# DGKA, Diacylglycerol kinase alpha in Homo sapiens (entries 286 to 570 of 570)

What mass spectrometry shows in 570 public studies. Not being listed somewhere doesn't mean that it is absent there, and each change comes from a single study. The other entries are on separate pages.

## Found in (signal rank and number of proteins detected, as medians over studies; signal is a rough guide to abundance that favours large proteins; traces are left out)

- OCI-AML5 cells  no. 3100 of 5900 (1 study)
- skin tumor  no. 3300 of 6500 (1 study)
- OV81.2 cells  no. 3500 of 7200 (1 study)
- LOUCY cells  no. 2500 of 3600 (1 study)
- osteoblasts  no. 3500 of 7100 (1 study)
- lung  no. 3100 of 5800 (5 studies, 1200 to 3700)
- HUVEC-CS cells  no. 3200 of 5900 (1 study)
- cancer cell lines  no. 3500 of 6900 (2 studies, 3200 to 3700)
- HLE-B3 cells  no. 2800 of 4600 (1 study)
- skeletal muscle myotubes  no. 2500 of 3600 (1 study)
- A549 cells (Homo sapiens with Influenza A virus)  no. 3900 of 8800 (2 studies, 3700 to 4100)
- SK-MEL-147 cells  no. 3700 of 8000 (1 study)
- cerebral cortex  no. 3300 of 6200 (2 studies, 2700 to 3900)
- EOL-1 cells  no. 3200 of 5900 (1 study)
- temporal lobe  no. 2600 of 3800 (1 study)
- MEG-01 cells  no. 3600 of 7300 (2 studies, 3300 to 3900)
- A1847 cells  no. 2800 of 4400 (1 study)
- IMR-90 cells  no. 3700 of 7500 (1 study)
- HEL cells  no. 3200 of 5500 (1 study)
- iPSC-derived cardiomyocytes  no. 4000 of 8800 (2 studies, 3700 to 4300)
- HPNE cells  no. 3000 of 4900 (1 study)
- A375 cells  no. 3400 of 6200 (7 studies, 1200 to 4000)
- Calu-3 cells (Homo sapiens with Severe acute respiratory syndrome coronavirus 2)  no. 3700 of 7400 (3 studies, 1700 to 4200)
- hCMEC/D3 cells  no. 3200 of 5500 (2 studies, 2200 to 4200)
- cholangiocytes  no. 3700 of 7500 (1 study)
- myotubes  no. 3000 of 4800 (1 study)
- carotid atherosclerotic plaque  no. 2900 of 4400 (1 study)
- liver metastasis  no. 3700 of 7000 (1 study)
- diffuse intrinsic pontine glioma cells  no. 2800 of 4100 (1 study)
- glioma stem cells  no. 4100 of 8500 (2 studies, 4000 to 4100)
- HCT116 cells  no. 3600 of 6700 (16 studies, middle half 2900 to 4200)
- peripheral blood leukocytes  no. 2800 of 4100 (1 study)
- pelvis  no. 3300 of 5400 (1 study)
- HFFF2 cells (Homo sapiens with Human betaherpesvirus 5)  no. 3700 of 6800 (1 study)
- microglia  no. 3800 of 7200 (1 study)
- T2 cells  no. 3000 of 4700 (1 study)
- SK-N-SH cells (Homo sapiens with Severe acute respiratory syndrome coronavirus 2)  no. 3100 of 4600 (1 study)
- mammary epithelial and breast cancer cell lines  no. 3000 of 4300 (1 study)
- DKFZ-BT40 cells  no. 3400 of 5600 (1 study)
- MDA-MB-231 cells  no. 4000 of 7600 (4 studies, 2400 to 5800)
- proximal tubular epithelial cells  no. 3600 of 6400 (1 study)
- HEK293 cells  no. 3800 of 7000 (6 studies, 3300 to 7200)
- PL-21 cells  no. 3500 of 5700 (1 study)
- skull  no. 3300 of 5100 (1 study)
- breast  no. 3700 of 6600 (2 studies, 3300 to 4200)
- A431 cells  no. 4100 of 7900 (3 studies, 2400 to 5500)
- breast tumor  no. 3200 of 4900 (3 studies, 3000 to 3200)
- colon goblet cells  no. 3800 of 6800 (1 study)
- iPSC-derived neurons  no. 4200 of 8200 (2 studies, 3900 to 4500)
- K562 cells  no. 4200 of 7900 (4 studies, 3500 to 5400)
- embryoid bodies  no. 4000 of 7200 (1 study)
- pancreas  no. 3800 of 6300 (2 studies, 3400 to 4100)
- pelvis bone marrow  no. 3500 of 5500 (1 study)
- BT-20 cells  no. 4300 of 8100 (1 study)
- perirhinal cortex  no. 3300 of 4900 (1 study)
- vertebra bone marrow  no. 3500 of 5400 (1 study)
- DAOY cells  no. 4000 of 7000 (1 study)
- OVCAR-3 cells  no. 4500 of 8700 (2 studies, 3400 to 5500)
- MV4-11 cells  no. 4400 of 8400 (2 studies, 3300 to 5600)
- Calu-3 cells  no. 4200 of 7400 (2 studies, 3700 to 4600)
- monocyte-derived macrophages  no. 3700 of 5700 (2 studies, 3400 to 3900)
- Kasumi-1 cells  no. 3700 of 5900 (1 study)
- ovarian tumor  no. 4200 of 7300 (3 studies, 3600 to 4900)
- THP-1 cells  no. 3800 of 6100 (3 studies, 3600 to 4300)
- OPM-2 cells  no. 4400 of 8100 (1 study)
- glioblastoma cells  no. 4200 of 7200 (3 studies, 2000 to 4400)
- HT-29 cells  no. 4300 of 7500 (3 studies, 4200 to 6500)
- SW480 cells  no. 4600 of 8500 (3 studies, 2900 to 5300)
- OCI-AML3 cells  no. 3900 of 6000 (1 study)
- MCF-7 cells  no. 4600 of 8300 (2 studies, 4400 to 4700)
- A549 cells  no. 4300 of 7400 (13 studies, middle half 3800 to 4600)
- SaOS-2 cells  no. 4200 of 7000 (1 study)
- retinal pigment epithelium  no. 4300 of 7100 (1 study)
- MDA-MB-468 cells  no. 4700 of 8800 (2 studies, 4500 to 5000)
- ML-2 cells  no. 3800 of 5800 (1 study)
- LS180 cells  no. 5300 of 11000 (1 study)
- midbrain organoids  no. 4000 of 6300 (1 study)
- SH-SY5Y cells  no. 4800 of 8900 (6 studies, 2200 to 5900)
- MFM223 and MDA-MB-231 cells  no. 4300 of 6900 (1 study)
- induced pluripotent stem cells  no. 4600 of 7800 (3 studies, 3900 to 5400)
- soleus muscle  no. 3900 of 5800 (1 study)
- Hs 578T cells  no. 4000 of 5800 (1 study)
- SNU-423 cells  no. 4200 of 6600 (1 study)
- embryonic stem cells  no. 5100 of 9300 (2 studies, 4400 to 5700)
- MOLM-13 cells  no. 4600 of 7600 (2 studies, 4100 to 5100)
- HAP1 cells  no. 4700 of 8100 (4 studies, 4100 to 4900)
- H460 cells  no. 4300 of 6500 (1 study)
- OECM-1 cells  no. 4300 of 6700 (1 study)
- U937 cells  no. 4300 of 6400 (3 studies, 2500 to 4700)
- LM2 cells  no. 4500 of 7100 (1 study)
- KG-1 cells  no. 4200 of 6000 (1 study)
- pancreatic neuroendocrine neoplasm  no. 4500 of 7000 (1 study)
- KM12SM cells  no. 4400 of 6700 (1 study)
- induced neurons  no. 4800 of 7600 (3 studies, 3000 to 5100)
- SW1463 cells  no. 5100 of 8600 (1 study)
- osteosarcoma cells  no. 4600 of 7100 (1 study)
- D283 Med cells  no. 5400 of 9600 (1 study)
- HEK293T cells  no. 5000 of 8100 (7 studies, 1600 to 6400)
- EBC-1 cells  no. 4700 of 7100 (1 study)
- gastric cancer cell lines  no. 4800 of 7500 (1 study)
- LPS141 cells  no. 4600 of 6600 (1 study)
- U1 cells (Homo sapiens with Human immunodeficiency virus 1)  no. 4500 of 6400 (1 study)
- NCI-H929 cells  no. 5200 of 8500 (1 study)
- exocrine pancreas  no. 4600 of 6700 (1 study)
- liver sinusoidal endothelial cells  no. 4700 of 6800 (1 study)
- Huh7 cells  no. 5300 of 8500 (4 studies, 3300 to 6700)
- PSN1 cells  no. 5600 of 8900 (1 study)
- NCI-H2030 cells  no. 5200 of 7900 (1 study)
- Ewing sarcoma cells  no. 5100 of 7300 (1 study)
- KYSE-270 cells  no. 5400 of 8300 (1 study)
- TT cells  no. 5400 of 8100 (1 study)
- LS1034 cells  no. 5400 of 7900 (1 study)
- prostate cancer cells  no. 6100 of 9600 (1 study)
- HepG2 cells  no. 6000 of 8900 (2 studies, 5300 to 6600)
- COR-L24 cells  no. 5900 of 8500 (1 study)
- KCNR cells  no. 6100 of 8700 (1 study)
- SK-MEL-28 cells  no. 6800 of 11000 (1 study)
- Merkel cell carcinoma xenograft tumor (Homo sapiens with Mus musculus)  no. 7300 of 11000 (1 study)

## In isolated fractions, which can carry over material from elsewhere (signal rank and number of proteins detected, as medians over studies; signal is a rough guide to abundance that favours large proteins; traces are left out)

- OVCAR-8 cells, cell surface  no. 360 of 1300 (1 study)
- Jurkat cells, extracellular vesicles  no. 970 of 4600 (1 study)
- N/TERT keratinocytes, cell surface  no. 800 of 2800 (1 study)
- fibroblasts, cytosol (Homo sapiens with Murine respirovirus)  no. 1200 of 5900 (1 study)
- fibroblasts, cytosol  no. 1200 of 6100 (1 study)
- angular gyrus, sarkosyl-insoluble fraction  no. 1500 of 7500 (1 study)
- A549 cells, late endosomes (Homo sapiens with Influenza A virus)  no. 1600 of 7200 (1 study)
- engineered vascular tissue, ECM-enriched extract (guanidine)  no. 1700 of 7800 (1 study)
- A549 cells, early endosomes (Homo sapiens with Influenza A virus)  no. 1800 of 7400 (1 study)
- IMR-90 cells, insoluble fraction  no. 1900 of 7300 (1 study)
- fibroblasts, organelles (Homo sapiens with Murine respirovirus)  no. 1900 of 6700 (1 study)
- fibroblasts, organelles  no. 1900 of 6700 (1 study)
- engineered vascular tissue, soluble extract  no. 2200 of 8100 (1 study)

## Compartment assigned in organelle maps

- nucleus (UniProt gives cytoplasm and cytosol)  SGBS adipocytes
- cytosol  SGBS preadipocytes

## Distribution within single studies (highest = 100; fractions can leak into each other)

- pleura cancer cell lines 100, thyroid cancer cells 100, upper aerodigestive tract cancer cell lines 94, biliary tract cancer cell lines 90, down to endometrium cancer cell lines 29
- HCC70 cells 100, HCC1937 cells 83, MCF7 cells 51, HCC1569 cells 47, down to HCC1954 cells 19
- T47D cells 100, HCC1143 cells 76, SUM149PT cells 64, MDA-MB-157 cells 61, down to HCC1419 cells 35
- HCC1937 cells 100, MDA-MB-231 cells 36, SUM185PE cells 36, MDA-MB-468 cells 26, down to HCC1599 cells 21
- foreskin fibroblasts 100, induced pluripotent stem cells 40, embryoid bodies 38
- RKO cells 100, induced pluripotent stem cells 64, HT-29 cells 35
- foreskin fibroblasts 100, embryoid bodies 44, embryonic stem cells 33
- foreskin fibroblasts 100, embryoid bodies 43, embryonic stem cells 30
- KOPN-8 cells cell surface 100, EBV B lymphoblastoid cells cell surface 24, BEL-1 cells cell surface 15, TOM-1 cells cell surface 10
- SIG-M5 cells 100, SD-1 cells 83, HEL92.1.7 cells 73, RS4;11 cells 63, down to PLB-985 cells 9
- A375 cells 100, RPMI-7951 cells 78, SK-MEL-3 cells 30, SH-4 cells 20, down to G-361 cells 9
- MOLT-14 cells 100, MOLT-13 cells 98, COG-LL-317 cells 92, P12-ICHIKAWA cells 78, down to SEM cells 15
- HUVEC 100, iPSC-derived endothelial cells 72, induced pluripotent stem cells 15
- Jurkat cells 100, CAL-33 cells 93, SK-N-AS cells 16, HEK293T cells 7
- RPE1 cells 100, U2OS cells 32, HCT116 cells 29, HEK293T cells 13
- Jurkat cells 100, SK-MEL-147 cells 62, A431 cells 53, LPS141 cells 32, down to NCI-H1975 cells 14
- AsPC-1 cells 100, HPAC cells 70, SW1990 cells 61, Panc 10.05 cells 15, down to MIA PaCa-2 cells 1
- Jurkat cells 100, RKO cells 15, GAMG cells 10, U2OS cells 7, down to HepG2 cells 1
- NOMO-1 cells 100, K562 cells 30, MOLM-16 cells 27
- MCF10A cells 100, BT-549 cells 3, MDA-MB-231 cells 3

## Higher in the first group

- human A1847 ovarian cancer cells | dBET6-resistant vs parental | 1.7-fold (n=4)
- BRAF-inhibitor-resistant human A375R melanoma cells selected with PLX4032 vs human A375 melanoma cells | BRAF-inhibitor-resistant A375R vs parental A375, both DMSO-treated | 1.8-fold (n=4)
- human A549 lung adenocarcinoma cells | bleomycin (60 ug/mL, 72 h) vs DMSO control | 4.1-fold (n=5)
- human A549 lung carcinoma cells | cisplatin vs dimethylformamide vehicle | 3.6-fold (n=5)
- extracellular vesicles isolated from human amniotic fluid | term vs second trimester gestation | 1.9-fold (n=6)
- human ASC/TERT1 adipose-derived mesenchymal stem cells carrying an empty vector | osteogenic induction for 14 days vs growth medium (day 0), mock control cells | 1.8-fold (n=3)
- human Calu-3 cells | SARS-CoV-2 infection (24 h) vs mock | 1.4-fold (n=3)
- human CHLA-25 Ewing sarcoma cells with doxycycline-inducible EWSR1-ERG shRNA | doxycycline-induced EWSR1-ERG knockdown vs untreated | 2.3-fold (n=3)
- 10-week cortical organoids differentiated from human induced pluripotent stem cells vs human induced pluripotent stem cells (UCLiOO017-A-1 line) | cortical organoids (BrainPhys medium) vs undifferentiated iPSCs | 3.3-fold (n=3)
- embryoid bodies differentiated from human H9 embryonic stem cells vs human H9 embryonic stem cells | embryoid body differentiation vs undifferentiated stem cells | 1.3-fold (n=3)
- embryoid bodies differentiated from human HS980 embryonic stem cells vs human HS980 embryonic stem cells | embryoid body differentiation vs undifferentiated stem cells | 1.4-fold (n=3)
- human EW-3 Ewing sarcoma cells with doxycycline-inducible EWSR1-ERG shRNA | doxycycline-induced EWSR1-ERG knockdown vs untreated | 1.8-fold (n=3)
- human HEK293 cells | ATP5F1B knockout vs wild type | quantified only in ATP5F1B KO (n=3)
- human HEK293T cells | chronic heat stress 39 °C for 4 days vs 37 °C, Hsp90β knockout | 1.7-fold (n=3)
- human HT-1080 fibrosarcoma cells | miR-940 overexpression vs control pre-miR transfection | 2.5-fold (n=4)
- human HT29 colorectal cancer cells | PHD2 and GSTP1 double knockout vs control | 1.8-fold (n=3)
- human hTERT RPE-1 retinal pigment epithelial cells | ionizing radiation-induced senescence vs proliferating cells | 2.3-fold (n=4)
- proliferative early-passage human IMR90 lung fibroblasts | Inflachromene (5 days) vs untreated | 1.6-fold (n=3)
- human hiPSC-derived Ngn2-induced neurons vs human hiPSCs | Ngn2-induced neurons (18 days) vs hiPSCs | 7.3-fold (n=2)
- H9 human embryonic stem cells differentiating into induced neurons by NGN2 induction | day 1 vs day 0 of neuronal differentiation | 1.4-fold (n=2)
- H9 human embryonic stem cells differentiating into induced neurons by NGN2 induction | day 2 vs day 0 of neuronal differentiation | 2.2-fold (n=2)
- H9 human embryonic stem cells differentiating into induced neurons by NGN2 induction | day 4 vs day 0 of neuronal differentiation | 2.2-fold (n=2)
- H9 human embryonic stem cells differentiating into induced neurons by NGN2 induction | day 6 vs day 0 of neuronal differentiation | 2.1-fold (n=2); this study has 3 more such comparisons
- human iPSC-derived cells carrying doxycycline-inducible NGN2, cultured feeder-free | day 7 of neuronal induction vs undifferentiated iPSCs | 5.9-fold (n=3)
- human iPSC-derived cells carrying doxycycline-inducible NGN2, cultured feeder-free | day 14 of neuronal induction vs undifferentiated iPSCs | 5.8-fold (n=3)
- human iPSC-derived cardiomyocytes | day 60 vs day 5 of maturation, cTnC D65A mutant | 22-fold (n=3)
- human iPSC-derived endothelial cells vs human induced pluripotent stem cells | iPSC-derived endothelial cells (day 21) vs undifferentiated iPSCs | 4.9-fold (n=3)
- human induced pluripotent stem cells differentiated into keratinocytes in culture | day 17 of differentiation vs day 0 | 6.3-fold (n=5)
- human KOLF2.1J iPSCs differentiated into neurons in culture | day 3 of neuronal differentiation vs undifferentiated iPSCs | 4.5-fold (n=5)
- human KOLF2.1J iPSCs differentiated into neurons in culture | day 7 of neuronal differentiation vs undifferentiated iPSCs | 3.5-fold (n=5)
- human KOLF2.1J iPSCs differentiated into neurons in culture | day 10 of neuronal differentiation vs undifferentiated iPSCs | 2.7-fold (n=5)
- human KOLF2.1J iPSCs differentiated into neurons in culture | day 14 of neuronal differentiation vs undifferentiated iPSCs | 2.4-fold (n=5); this study has 2 more such comparisons
- human jejunal enteroids derived from adult stem cells | basal-out suspension culture vs Matrigel culture, both in differentiation medium for 6 days | 1.6-fold (n=4)
- human jejunal enteroids derived from adult stem cells | apical-out suspension culture vs Matrigel culture, both in differentiation medium for 6 days | 3.1-fold (n=4)
- human K029A melanoma cells | chronic BRAF-inhibitor resistant vs parental, both DMSO-treated | 5.6-fold (n=3)
- chronically BRAF-inhibitor adapted human K029A melanoma cells | pitavastatin (24 h) vs DMSO, in LacZ-expressing cells | 1.4-fold (n=3)
- formalin-fixed paraffin-embedded liver tissue from patients with hepatocellular carcinoma | lymphocyte-rich hepatocellular carcinoma vs adjacent normal tissue | 2.1-fold (n=13)
- human LNCaP cells grown in charcoal-stripped serum medium | 10 nM R1881 vs ethanol vehicle | 2.7-fold (n=3)
- early-stage non-small cell lung cancer tumours | squamous cell carcinoma vs adenocarcinoma | 1.4-fold (n=32)
- human MCF10A cells | TGF-β1 (10 days) vs untreated | 2-fold (n=2)
- human MDA-MB-231 breast cancer cells | palbociclib (7 days) vs DMSO, in serum-containing medium | 1.5-fold (n=2)
- human MDA-MB-231 breast cancer cells | palbociclib (7 days) vs DMSO, serum-free medium for the last 24 h | 1.3-fold (n=3)
- human PaTu-8902 pancreatic cancer cells | 5 uM brequinar (7 days) vs DMSO | 1.5-fold (n=3)
- human PC3 cells | compound T (48 h) vs DMSO | 1.9-fold (n=3)
- human RC-K8 lymphoma cell clones | ZNF217 knockout vs wild type | 1.5-fold (n=4)
- human ReNcell neural stem cells differentiated into neurons | day 3 vs day 0 of neuronal induction, 2D culture | 1.5-fold (n=2)
- human ReNcell neural stem cells differentiated into neurons | day 8 vs day 0 of neuronal induction, 2D culture | 1.6-fold (n=2)
- human ReNcell neural stem cells differentiated into neurons | day 18 vs day 0 of neuronal induction, 2D culture | 1.6-fold (n=2)
- human induced pluripotent stem cell-derived retinal pigment epithelium monolayers | 48 h after enzymatic dissociation vs undissociated monolayer | 1.5-fold (n=3)
- human RPE1 cells arrested in G1 with palbociclib | palbociclib alone (enlarged) vs palbociclib plus Torin1 for 6 days | 1.7-fold (n=3)
- human RPE1 cells arrested in G1 with palbociclib | enlarged cells vs contact-inhibited cells, both in palbociclib for 6 days | 1.3-fold (n=3)
- human SH-SY5Y neuroblastoma cells | FT671 vs DMSO, undifferentiated | quantified only in Undiff FT671 (n=3)
- human SH-SY5Y neuroblastoma cells | retinoic acid in 10% FBS for 6 days vs undifferentiated | 2.5-fold (n=3)
- human SH-SY5Y neuroblastoma cells | retinoic acid then retinoic acid plus TPA in 10% FBS for 6 days vs undifferentiated | 2.6-fold (n=3)
- human SH-SY5Y neuroblastoma cells | retinoic acid then retinoic acid plus TPA in 3% FBS for 6 days vs undifferentiated | 1.6-fold (n=3)
- full-thickness skin biopsies from leg wounds of healthy older adults | 2 days after wounding vs 1 day after wounding | 1.6-fold (n=14)
- full-thickness skin biopsies from leg wounds of healthy older adults | 7 days after wounding vs 1 day after wounding | 1.4-fold (n=14)
- sonicate fluid from arthroplasty components removed at revision surgery from people | periprosthetic joint infection vs non-infectious arthroplasty failure | 7.1-fold (n=24)
- human thymus tissue | type B3 thymoma vs type A thymoma | 3.3-fold (n=5)
- human U251 glioblastoma cells under continuous temozolomide treatment | temozolomide for 3 days vs untreated | 1.7-fold (n=5)
- human U251 glioblastoma cells under continuous temozolomide treatment | temozolomide for 6 days vs untreated | 1.9-fold (n=5)
- human U251 glioblastoma cells under continuous temozolomide treatment | temozolomide for 10 days vs untreated | 1.5-fold (n=5)
- human U251 glioblastoma cells under continuous temozolomide treatment | temozolomide for 13 days vs untreated | 1.5-fold (n=5)
- human U2OS osteosarcoma cells | Nutlin-3a (24 h) vs DMSO, in parental cells | 3.4-fold (n=10)
- human U2OS osteosarcoma cells | Nutlin-3a (24 h) vs DMSO, in RFX7 knock-out cells | 2.9-fold (n=10)
- human U937 promonocytic cells | DON plus prostratin vs untreated | 1.3-fold (n=3)
- tissue-engineered human veins | reconditioning with whole blood vs decellularized | 4.2-fold (n=15)

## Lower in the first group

- human 22Rv1 prostate cancer cells vs human RWPE-1 benign prostate epithelial cells | 22Rv1 prostate cancer cells vs benign RWPE-1 cells, both in MEM | 8.2-fold (n=3)
- human 22Rv1 prostate cancer cells expressing CRISPRi | PTGES3 CRISPRi knockdown vs control sgRNA | 1.9-fold (n=3)
- primary human brain astrocytes cultured from healthy cortical tissue | SARS-CoV-2 infection vs mock | 1.6-fold (n=3)
- primary human brain astrocytes cultured from healthy cortical tissue | HIV-1 and SARS-CoV-2 co-infection vs mock | 1.7-fold (n=3)
- primary B cells isolated from human peripheral blood and cultured | EBV infection (2 days) vs uninfected | 1.7-fold (n=3)
- primary B cells isolated from human peripheral blood and cultured | EBV infection (4 days) vs uninfected | 2.5-fold (n=3)
- primary B cells isolated from human peripheral blood and cultured | EBV infection (7 days) vs uninfected | 2.6-fold (n=3)
- primary B cells isolated from human peripheral blood and cultured | EBV infection (14 days) vs uninfected | 2.8-fold (n=3)
- primary B cells isolated from human peripheral blood and cultured | EBV infection (28 days) vs uninfected | 3.3-fold (n=3)
- human BT-549 breast cancer cells vs human MCF-10A breast epithelial cells | BT-549 triple-negative breast cancer cells vs non-tumorigenic MCF-10A cells | 31-fold (n=9)
- human BxPC-3 pancreatic ductal adenocarcinoma cells | RS-35d (20 µM, 24 h) vs DMSO vehicle | 3.1-fold (n=3)
- primary chronic lymphocytic leukemia B cells from peripheral blood of patients, cultured ex vivo | 48 h after BCR stimulation vs before stimulation | 1.5-fold (n=6)
- primary chronic lymphocytic leukemia B cells from peripheral blood of patients, cultured ex vivo | 96 h after BCR stimulation vs before stimulation | 2.5-fold (n=6)
- adipocytes differentiated in culture from stromal vascular fraction cells of human subcutaneous adipose tissue | rosiglitazone vs solvent control | 1.7-fold (n=7)
- human HCC827 lung adenocarcinoma cells | gefitinib-resistant HCC827/GR vs parental HCC827 | 1.6-fold (n=3)
- human HCT116 colon cancer cells | 40 µM berberine vs DMSO control | 2.2-fold (n=3, technical repeats)
- human HEK293T cells | NDUFAF1 knockout vs wild type | 1.6-fold (n=3)
- human induced pluripotent stem cells 201B7 vs human dermal fibroblasts HDF1388 in culture | iPSC 201B7 vs parental dermal fibroblasts | 21-fold (n=3)
- laser-microdissected inner epidermis (excluding stratum corneum) of human skin biopsies | lesional vs non-lesional skin of psoriasis patients | 1.6-fold (n=8)
- laser-microdissected inner epidermis (excluding stratum corneum) of human skin biopsies | lesional psoriasis skin vs healthy control skin | 1.5-fold (n=8)
- immortalized human KM155C25 skeletal muscle satellite cells | differentiation day 3 (72 h) vs proliferating myoblasts (day -1) | 1.3-fold (n=3)
- immortalized human KM155C25 skeletal muscle satellite cells | differentiation day 4 (96 h) vs proliferating myoblasts (day -1) | 1.3-fold (n=3)
- human LNCaP prostate cancer cells vs human RWPE-1 benign prostate epithelial cells | LNCaP prostate cancer cells vs benign RWPE-1 cells, both in MEM | 7.2-fold (n=3)
- human MDA-MB-231 breast cancer cells vs human MCF-10A breast epithelial cells | MDA-MB-231 triple-negative breast cancer cells vs non-tumorigenic MCF-10A cells | 38-fold (n=9)
- primary human myotubes differentiated in culture from skeletal muscle myoblasts in serum-free medium | day 10 vs day 1 of differentiation, without IGF1 | 2-fold (n=4)
- primary human myotubes differentiated in culture from skeletal muscle myoblasts in serum-free medium | day 10 vs day 1 of differentiation, with IGF1 | 1.9-fold (n=4)
- human PSN1 pancreatic cancer cells | JNJ-64619178 plus indisulam (96 h) vs DMSO | 1.9-fold (n=8)
- human RKO colon carcinoma cells | vemurafenib-resistant vs vemurafenib-sensitive parental cells | 1.5-fold (n=7)
- in vitro differentiated human SGBS adipocytes | rosiglitazone vs DMSO (8 days) | 1.7-fold (n=3)
- in vitro differentiated human SGBS adipocytes | 10 µM TBBPS vs DMSO (8 days) | 1.6-fold (n=4)
- in vitro stimulated primary human T cells | chronic vs acute stimulation at day 6 | 2.2-fold (n=3)
- in vitro stimulated primary human T cells | chronic vs acute stimulation at day 8 | 3.3-fold (n=3)
- laser-microdissected grey matter of temporal cortex from human post-mortem brain | semantic dementia vs non-demented controls | 1.7-fold (n=22)
- human naive pluripotent stem cells differentiated in 2D culture toward trophectoderm | 2% DMSO vs N2B27 medium without DMSO | 1.8-fold
- human UM-Chor1 chordoma cells expressing Cas9 | TBXT-inhibiting DARPin D4 vs control DARPin E3_5, both with non-targeting sgRNA | 1.8-fold (n=3)
- human UM-Chor1 chordoma cells expressing Cas9 | TBXT-inhibiting DARPin D4 vs control DARPin E3_5, both with IGFBP3 knockout | 1.7-fold (n=3)

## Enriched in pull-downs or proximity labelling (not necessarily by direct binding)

- anti-FLAG pull-downs from human BT-12 atypical teratoid rhabdoid tumor cells | 3xFLAG-AMBRA1 pull-down vs 3xFLAG alone, both with pevonedistat | quantified only in BT12 AMBRA1 inhibitor (n=5)
- immunoprecipitates from human chronic lymphocytic leukemia cells vs immunoprecipitates from human B-cell lysates | TCL1A antibody pull-down vs IgG isotype control | quantified only in CLL TCL1A IP (n=3)
- anti-His pull-downs from human HEK293T Flp-In T-REx cells after DSP cross-linking and digitonin lysis | AFG3L2 E408Q-His pull-down vs cells without His-tagged bait | 3.6-fold (n=4)
- streptavidin pull-downs of biotin-labelled proteins from MALT1-knockout Jurkat cells reconstituted with UltraID constructs | UltraID-MALT1 wild type vs UltraID-P2A-MALT1 control | quantified only in UltraID-MALT1 wt (n=3)
- streptavidin pull-downs of biotinylated proteins from human MCF-10A breast epithelial cells stably expressing BioID fusions | NEK5-BioID pull-down vs empty-vector BioID | quantified only in NEK5-BioID (n=3)

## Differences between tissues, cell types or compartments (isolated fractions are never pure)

- FACS-sorted T cell populations from peripheral blood of healthy adult volunteers | MAIT cells vs non-MAIT CD3+ T cells | 2.1-fold lower (n=3)
- FACS-sorted T cell populations from peripheral blood of healthy adult volunteers | MAIT cells vs non-MAIT CD8+ T cells | 2.2-fold lower (n=3)
- Homo sapiens CD4+ T cells | nucleus vs cytosol, resting cells | 5.5-fold lower (n=3)
- Homo sapiens CD4+ T cells | membrane/organelle fraction vs cytosol, resting cells | 3.2-fold lower (n=3)
- Homo sapiens | CD8+ T cells vs B cells | 2.9-fold higher (n=4)
- Homo sapiens | cultured fibroblasts vs cultured keratinocytes | 4.3-fold lower (n=5)
- Homo sapiens | embryonic stem cells vs foreskin fibroblasts | quantified only in Fibroblasts (n=3)
- laser-capture microdissected formalin-fixed lung tissue from humans | fibroblastic foci vs IPF alveoli | 15-fold lower (n=12)
- Homo sapiens | fibroblasts vs iPSCs | 2.5-fold higher (n=3)
- Homo sapiens | foreskin fibroblasts vs H9 embryonic stem cells | 3-fold higher (n=3)
- Homo sapiens | foreskin fibroblasts vs HS980 embryonic stem cells | 3.3-fold higher (n=3)
- Homo sapiens | immortalized HCMEC/D3 cells vs primary HBMVEC | 1.5-fold lower (n=3)
- Homo sapiens | hepatic stellate cells vs hepatocytes | quantified only in Stellate cells (n=3)
- Homo sapiens | HT-29 cells vs iPSCs | 1.7-fold lower (n=3)
- Homo sapiens | HUVECs vs iPSCs | 6.6-fold higher (n=3)
- Homo sapiens | low-density vs normal-density neutrophils, both from G-CSF-treated donors | 2.8-fold lower (n=6)
- Homo sapiens | monocytes vs CD8+ T cells | 9.2-fold lower (n=4)
- Homo sapiens | RKO cells vs iPSCs | 1.5-fold higher (n=3)
- Homo sapiens trophectoderm stem cells | extracellular vesicles vs whole cell lysate | 1.8-fold higher (n=6)
- Homo sapiens | whole adipose tissue vs stromal vascular fraction | 4.2-fold higher (n=7)

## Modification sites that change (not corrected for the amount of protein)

- S361 phosphorylation (P23743): human HaCaT cells | 10% serum (10 min) vs untreated | 16-fold higher (n=4)
- S9 phosphorylation (P23743): human RPE-1 retinal pigment epithelial cells | DYRK1A(WT)-SFB overexpression vs parental | 2.9-fold higher (n=4)
- S9 phosphorylation (P23743): human RPE-1 retinal pigment epithelial cells | kinase-dead DYRK1A(K188R)-SFB vs wild-type DYRK1A-SFB overexpression | 2.7-fold lower (n=4)
- T354 phosphorylation (P23743): human cardiac myocytes (HCM) in culture | 10% serum (10 min) vs untreated | 4.4-fold lower (n=4)